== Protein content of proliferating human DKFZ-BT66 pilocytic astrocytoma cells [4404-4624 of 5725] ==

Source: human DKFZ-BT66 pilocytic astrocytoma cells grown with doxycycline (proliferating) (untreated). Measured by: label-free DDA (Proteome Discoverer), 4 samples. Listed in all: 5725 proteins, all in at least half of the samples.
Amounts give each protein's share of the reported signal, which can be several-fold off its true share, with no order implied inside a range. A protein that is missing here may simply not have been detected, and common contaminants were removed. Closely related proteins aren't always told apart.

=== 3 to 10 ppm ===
AAR2 (Protein AAR2 homolog); ABTB3 (Ankyrin repeat- and BTB/POZ domain-containing protein 3); ADO (2-aminoethanethiol dioxygenase); AKR1C3 (Aldo-keto reductase family 1 member C3); ALG11 (GDP-Man:Man(3)GlcNAc(2)-PP-Dol alpha-1,2-mannosyltransferase); ALS2 (Alsin); ANKIB1 (Ankyrin repeat and IBR domain-containing protein 1); ANKRD13A (Ankyrin repeat domain-containing protein 13A).
ANKS1A (Ankyrin repeat and SAM domain-containing protein 1A); ARFRP1 (ADP-ribosylation factor-related protein 1); ARID1B (AT-rich interactive domain-containing protein 1B); ATG16L1 (Autophagy-related protein 16-1); BBX (HMG box transcription factor BBX); BIRC6 (Dual E2 ubiquitin-conjugating enzyme/E3 ubiquitin-protein ligase BIRC6); BTN3A3 (Butyrophilin subfamily 3 member A3); C19orf25 (UPF0449 protein C19orf25).
C2orf69 (Mitochondrial protein C2orf69); CAMK1 (Calcium/calmodulin-dependent protein kinase type 1); CASP8 (Caspase-8); CCDC82 (Coiled-coil domain-containing protein 82); CDC42EP2 (Cdc42 effector protein 2); CDKAL1 (Threonylcarbamoyladenosine tRNA methylthiotransferase); CDYL (Chromodomain Y-like protein); CHRAC1 (Chromatin accessibility complex protein 1).
CIZ1 (Cip1-interacting zinc finger protein); CNOT10 (CCR4-NOT transcription complex subunit 10); CNOT7 (CCR4-NOT transcription complex subunit 7); COG5 (Conserved oligomeric Golgi complex subunit 5); COL16A1 (Collagen alpha-1(XVI) chain); CPEB4 (Cytoplasmic polyadenylation element-binding protein 4); CRIPT (Cysteine-rich PDZ-binding protein); CRYBG1 (Beta/gamma crystallin domain-containing protein 1).
CYP27A1 (Sterol 26-hydroxylase, mitochondrial); CYTH2 (Cytohesin-2); DCP1A (mRNA-decapping enzyme 1A); DCP1B (mRNA-decapping enzyme 1B); DDX10 (Probable ATP-dependent RNA helicase DDX10); DDX54 (ATP-dependent RNA helicase DDX54); DES (Desmin); DHRS1 (Dehydrogenase/reductase SDR family member 1).
DHRS3 (Short-chain dehydrogenase/reductase 3); DNAAF10 (Dynein axonemal assembly factor 10); DNAJC25 (DnaJ homolog subfamily C member 25); DNER (Delta and Notch-like epidermal growth factor-related receptor); DOCK4 (Dedicator of cytokinesis protein 4); DUS3L (tRNA-dihydrouridine(47) synthase [NAD(P)(+)]-like); DYNC1I1 (Cytoplasmic dynein 1 intermediate chain 1); EED (Polycomb protein EED).
ELOA (Elongin-A); ELP6 (Elongator complex protein 6); ENDOG (Endonuclease G, mitochondrial); ERCC6L (DNA excision repair protein ERCC-6-like); EVA1B (Protein eva-1 homolog B); EXOC6 (Exocyst complex component 6); EYA4 (Protein phosphatase EYA4); FAM169A (Soluble lamin-associated protein of 75 kDa).
FAM210B (Protein FAM210B, mitochondrial); FARP2 (FERM, ARHGEF and pleckstrin domain-containing protein 2); FKBP14 (Peptidyl-prolyl cis-trans isomerase FKBP14); FRMD8 (FERM domain-containing protein 8); GABARAPL2 (Gamma-aminobutyric acid receptor-associated protein-like 2); GATC (Glutamyl-tRNA(Gln) amidotransferase subunit C, mitochondrial); GLCCI1 (Glucocorticoid-induced transcript 1 protein); GLCE (D-glucuronyl C5-epimerase).
GOLGA7 (Golgin subfamily A member 7); GORASP1 (Golgi reassembly-stacking protein 1); GPC6 (Glypican-6); GPR89B (Golgi pH regulator B); HDAC7 (Histone deacetylase 7); HINT3 (Adenosine 5'-monophosphoramidase HINT3); HNMT (Histamine N-methyltransferase); HRAS (GTPase HRas).
HS1BP3 (HCLS1-binding protein 3); HSD11B1 (11-beta-hydroxysteroid dehydrogenase 1); HSPB6 (Heat shock protein beta-6); IDUA (Alpha-L-iduronidase); IL1RAP (Interleukin-1 receptor accessory protein); INCENP (Inner centromere protein); INTS5 (Integrator complex subunit 5); INTS6 (Integrator complex subunit 6).
INTS9 (Integrator complex subunit 9); IPO8 (Importin-8); KCTD5 (BTB/POZ domain-containing protein KCTD5); KIF22 (Kinesin-like protein KIF22); KLC4 (Kinesin light chain 4); KMT2A (Histone-lysine N-methyltransferase 2A); KNTC1 (Kinetochore-associated protein 1); LDAH (Lipid droplet-associated hydrolase).
LONP2 (Lon protease homolog 2, peroxisomal); LOXL4 (Lysyl oxidase homolog 4); LPCAT3 (Lysophospholipid acyltransferase 5); MAD2L1 (Mitotic spindle assembly checkpoint protein MAD2A); MAGED1 (Melanoma-associated antigen D1); MAN2A2 (Alpha-mannosidase 2x); MCAT (Malonyl-CoA-acyl carrier protein transacylase, mitochondrial); METTL16 (RNA N(6)-adenosine-methyltransferase METTL16).
MICAL1 ([F-actin]-monooxygenase MICAL1); MICU1 (Calcium uptake protein 1, mitochondrial); MME (Neprilysin); MRPS18C (Small ribosomal subunit protein bS18m); MRPS24 (Small ribosomal subunit protein uS3m); MTMR1 (Phosphatidylinositol-3-phosphate phosphatase MTMR1); MTX3 (Metaxin-3); NAF1 (H/ACA ribonucleoprotein complex non-core subunit NAF1).
NEGR1 (Neuronal growth regulator 1); NEMF (Ribosome quality control complex subunit NEMF); NMNAT1 (Nicotinamide/nicotinic acid mononucleotide adenylyltransferase 1); NMT2 (Glycylpeptide N-tetradecanoyltransferase 2); NOB1 (RNA-binding protein NOB1); NOL7 (U3 small nucleolar RNA-associated protein NOL7); NOVA1 (RNA-binding protein Nova-1); PAK1IP1 (p21-activated protein kinase-interacting protein 1).
PAM (Peptidyl-glycine alpha-amidating monooxygenase); PARP10 (Protein mono-ADP-ribosyltransferase PARP10); PBX2 (Pre-B-cell leukemia transcription factor 2); PCIF1 (mRNA (2'-O-methyladenosine-N(6)-)-methyltransferase); PDZD11 (PDZ domain-containing protein 11); PEX5 (Peroxisomal targeting signal 1 receptor); PIK3C3 (Phosphatidylinositol 3-kinase catalytic subunit type 3); PITPNM1 (Membrane-associated phosphatidylinositol transfer protein 1).
PLEKHO1 (Pleckstrin homology domain-containing family O member 1); POLR2M (DNA-directed RNA polymerase II subunit GRINL1A, isoforms 4/5); PPAT (Amidophosphoribosyltransferase); PRORP (Mitochondrial ribonuclease P catalytic subunit); PSMG4 (Proteasome assembly chaperone 4); PTAR1 (Protein prenyltransferase alpha subunit repeat-containing protein 1); Q6ZSR9 (Uncharacterized protein FLJ45252); QRSL1 (Glutamyl-tRNA(Gln) amidotransferase subunit A, mitochondrial).
QTRT2 (Queuine tRNA-ribosyltransferase accessory subunit 2); RAB3D (Ras-related protein Rab-3D); RAB4A (Ras-related protein Rab-4A); RAMAC (RNA guanine-N7 methyltransferase activating subunit); RANBP6 (Ran-binding protein 6); RBM23 (Probable RNA-binding protein 23); RBM6 (RNA-binding protein 6); RBMS2 (RNA-binding motif, single-stranded-interacting protein 2).
RELL1 (RELT-like protein 1); RETSAT (All-trans-retinol 13,14-reductase); RHOB (Rho-related GTP-binding protein RhoB); RIPK2 (Receptor-interacting serine/threonine-protein kinase 2); RNF126 (E3 ubiquitin-protein ligase RNF126); RNF214 (RING finger protein 214); RNF7 (RING-box protein 2); RPE (Ribulose-phosphate 3-epimerase).
RPP40 (Ribonuclease P protein subunit p40); RPS6KA5 (Ribosomal protein S6 kinase alpha-5); RRAD (GTP-binding protein RAD); RTF2 (Replication termination factor 2); SAMD4B (Protein Smaug homolog 2); SAP30 (Histone deacetylase complex subunit SAP30); SCLY (Selenocysteine lyase); SCOC (Short coiled-coil protein).
SDSL (Serine dehydratase-like); SELENOO (Protein adenylyltransferase SelO, mitochondrial); SHPK (Sedoheptulokinase); SIRT6 (NAD-dependent protein deacylase sirtuin-6); SLC16A2 (Monocarboxylate transporter 8); SLC17A5 (Sialin); SLC25A32 (Solute carrier family 25 member 32); SLC2A3 (Solute carrier family 2, facilitated glucose transporter member 3).
SLC30A5 (Proton-coupled zinc antiporter SLC30A5); SMAD4 (Mothers against decapentaplegic homolog 4); SMC6 (Structural maintenance of chromosomes protein 6); SP3 (Transcription factor Sp3); SPRYD7 (SPRY domain-containing protein 7); SQLE (Squalene monooxygenase); SRC (Proto-oncogene tyrosine-protein kinase Src); SRGAP1 (SLIT-ROBO Rho GTPase-activating protein 1).
STAG1 (Cohesin subunit SA-1); STARD3NL (STARD3 N-terminal-like protein); STK11IP (Serine/threonine-protein kinase 11-interacting protein); STX17 (Syntaxin-17); SV2A (Synaptic vesicle glycoprotein 2A); TFPI (Tissue factor pathway inhibitor); THBD (Thrombomodulin); THUMPD3 (tRNA (guanine(6)-N(2))-methyltransferase THUMP3).
TIMM17B (Mitochondrial import inner membrane translocase subunit Tim17-B); TMLHE (Trimethyllysine dioxygenase, mitochondrial); TPRG1L (Tumor protein p63-regulated gene 1-like protein); TRAF6 (TNF receptor-associated factor 6); TRAPPC11 (Trafficking protein particle complex subunit 11); TRAPPC12 (Trafficking protein particle complex subunit 12); TRIM22 (E3 ubiquitin-protein ligase TRIM22); TRIM24 (Transcription intermediary factor 1-alpha).
TRIM26 (Tripartite motif-containing protein 26); TRIP4 (Activating signal cointegrator 1); TSPAN4 (Tetraspanin-4); TSPYL1 (Testis-specific Y-encoded-like protein 1); TTC7B (Tetratricopeptide repeat protein 7B); TUBAL3 (Tubulin alpha chain-like 3); TUT1 (Speckle targeted PIP5K1A-regulated poly(A) polymerase); TXNDC15 (Thioredoxin domain-containing protein 15).
UAP1L1 (UDP-N-acetylhexosamine pyrophosphorylase-like protein 1); UBE2Z (Ubiquitin-conjugating enzyme E2 Z); UBFD1 (Ubiquitin domain-containing protein UBFD1); UBL4A (Ubiquitin-like protein 4A); USP13 (Ubiquitin carboxyl-terminal hydrolase 13); VNN1 (Pantetheinase); VPS26B (Vacuolar protein sorting-associated protein 26B); VTI1B (Vesicle transport through interaction with t-SNAREs homolog 1B).
VWA1 (von Willebrand factor A domain-containing protein 1); WASL (Actin nucleation-promoting factor WASL); WDR48 (WD repeat-containing protein 48); WDR7 (WD repeat-containing protein 7); WIPI2 (WD repeat domain phosphoinositide-interacting protein 2); WLS (Protein wntless homolog); YEATS4 (YEATS domain-containing protein 4); ZC3H7B (Zinc finger CCCH domain-containing protein 7B).
ZDHHC13 (Palmitoyltransferase ZDHHC13); ZFP36L2 (mRNA decay activator protein ZFP36L2); ZNF346 (Zinc finger protein 346).

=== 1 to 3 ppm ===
ATG5 (Autophagy protein 5); BCL2L12 (Bcl-2-like protein 12); CCNL2 (Cyclin-L2); CDC27 (Cell division cycle protein 27 homolog); NOC4L (Nucleolar complex protein 4 homolog); NTRK2 (BDNF/NT-3 growth factors receptor); PI4KB (Phosphatidylinositol 4-kinase beta); PSMG3 (Proteasome assembly chaperone 3); RDH10 (Retinol dehydrogenase 10); WDR70 (WD repeat-containing protein 70).